Saccharomyces cerevisiae IMD3 Inosine-5'-monophosphate dehydrogenase 3

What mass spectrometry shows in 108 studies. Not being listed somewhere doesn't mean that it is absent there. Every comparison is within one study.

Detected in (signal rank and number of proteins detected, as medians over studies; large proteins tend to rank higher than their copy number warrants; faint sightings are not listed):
• cultured cells  #250 of 2800 (90 studies, middle half 170 to 370)
• colonies  #290 of 2500 (1 study)
• meiotic cells  #370 of 2600 (1 study)
• yeast bread (Triticum aestivum with Saccharomyces cerevisiae)  #530 of 1400 (1 study)

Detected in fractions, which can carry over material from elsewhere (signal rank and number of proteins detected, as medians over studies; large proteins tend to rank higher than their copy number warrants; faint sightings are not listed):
• cultured cells, size-exclusion fraction 5 (high molecular weight)  #24 of 610 (1 study)
• cultured cells, 12,000 g pellet  #86 of 3600 (1 study)
• cultured cells, size-exclusion fraction 6 (high molecular weight)  #35 of 580 (1 study)
• cultured cells, 24,000 g pellet  #100 of 3400 (1 study)
• cultured cells, 6,000 g pellet  #130 of 4000 (1 study)
• cultured cells, insoluble fraction  #120 of 3000 (2 studies, 96 to 150)
• cultured cells, soluble fraction  #110 of 2200 (4 studies, 93 to 170)
• cultured cells, 78,000 g pellet  #130 of 2800 (1 study)
• cultured cells, polysome fraction F2 (disomes)  #80 of 920 (1 study)
• cultured cells, polysome fraction F4  #81 of 810 (1 study)
• cultured cells, polysome fraction F3  #85 of 840 (1 study)
• cultured cells, heavy polysome fraction F5  #93 of 680 (1 study)
• cultured cells, monosome fraction F1  #110 of 1000 (1 study)
• cultured cells, vacuoles  #210 of 1200 (3 studies, 190 to 240)
• cultured cells, cytosol  #350 of 2600 (1 study)
• cultured cells, nucleus  #420 of 3400 (2 studies, 300 to 540)
• cultured cells, 3,000 g pellet  #530 of 3900 (1 study)
• cultured cells, chromatin  #710 of 4300 (2 studies, 290 to 1100)
• cultured cells, 1,000 g pellet  #680 of 3900 (1 study)
• cultured cells, mitochondria  #640 of 3300 (2 studies, 560 to 720)

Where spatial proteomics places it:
• cytosol  yeast cells

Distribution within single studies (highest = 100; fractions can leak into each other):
• fractions of cultured cells: whole 100, crude membranes 17, carbonate-washed membranes 14, ER membranes, Rtn1 immunoisolation 2
• fractions of cultured cells: 100 kDa filter retentate 100, 50 kDa filter retentate 10, 30 kDa filter retentate 7
• fractions of cultured cells: 24,000 g pellet 100, 12,000 g pellet 90, 78,000 g pellet 70, 6,000 g pellet 46, down to 1,000 g pellet 9

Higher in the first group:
• 46 °C for 30 min vs 25 °C — soluble fraction of Saccharomyces cerevisiae cultures — 1.8-fold (n=3)
• Hsf1 depletion with Msn2/Msn4 deletion vs wild type, at 42 °C for 60 min — Saccharomyces cerevisiae cells — 1.7-fold (n=3)
• Hsf1 depletion with Msn2/Msn4 deletion vs control strain, at 42 °C for 30 min — Saccharomyces cerevisiae anchor-away strain cells — 1.5-fold (n=3)

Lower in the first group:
• nitrogen limitation (C/N 30) vs carbon limitation — Saccharomyces cerevisiae chemostat cultures at dilution rate 0.2 per hour — 1.4-fold (n=2)
• nitrogen limitation (C/N 50) vs carbon limitation — Saccharomyces cerevisiae chemostat cultures at dilution rate 0.2 per hour — 1.3-fold (n=2)
• 12 °C vs 30 °C — Saccharomyces cerevisiae bioethanol strain Ethanol Red grown in anaerobic glucose-limited chemostats — 2.2-fold (n=3)
• ups1Δ vs wild type — Saccharomyces cerevisiae cells grown in synthetic complete glucose medium — 1.8-fold (n=4)
• ubc4 deletion vs wild type — exponentially growing Saccharomyces cerevisiae W303 cells in YEPD medium at 25 °C — 1.4-fold (n=3)

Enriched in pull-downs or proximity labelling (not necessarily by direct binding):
• HA-PUB1 WT pull-down vs background control pull-down — anti-HA pull-downs from Saccharomyces cerevisiae cell lysates — 3.4-fold (n=5)
• HA-PUB1 mutant N pull-down vs background control pull-down — anti-HA pull-downs from Saccharomyces cerevisiae cell lysates — 3-fold (n=5)
• telomeric DNA bait vs control DNA bait pull-down — pull-downs with DNA baits from soluble protein extracts of wild-type Saccharomyces cerevisiae cells — 12-fold (n=4)
• telomeric DNA bait vs control DNA bait pull-down — pull-downs with DNA baits from soluble protein extracts of telomerase-negative (tlc1) Saccharomyces cerevisiae cells at senescence — 28-fold (n=4)
• Dhh1-TAP pull-down vs total extract — TAP-tag purifications from Saccharomyces cerevisiae cells vs total protein extract of Saccharomyces cerevisiae cells — 15-fold (n=3)
• Prp43-TAP pull-down vs untagged control pull-down — TAP pull-downs from Saccharomyces cerevisiae BY4741 cells grown in YPD — 8.2-fold (n=4)

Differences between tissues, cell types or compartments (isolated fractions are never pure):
• pellet vs supernatant fraction, unstressed — high-speed sedimentation fractions of cross-linked lysate of Saccharomyces cerevisiae cells expressing Myc-tagged Tpk3 — 6.3-fold lower (n=3)